# A0A287Q0P3 (Uncharacterized protein), Hordeum vulgare

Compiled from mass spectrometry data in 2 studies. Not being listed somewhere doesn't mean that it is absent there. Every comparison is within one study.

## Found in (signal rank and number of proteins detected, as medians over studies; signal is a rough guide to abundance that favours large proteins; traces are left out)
  root | no. 720 of 1900 (1 study)

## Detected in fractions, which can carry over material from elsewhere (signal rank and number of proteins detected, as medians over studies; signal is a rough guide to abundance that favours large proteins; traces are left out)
  root tip, chromosome-depleted fraction | no. 1200 of 4200 (1 study)

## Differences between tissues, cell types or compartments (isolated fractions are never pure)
  Hordeum vulgare; shoot vs root, untreated: 2.5-fold lower (n=3)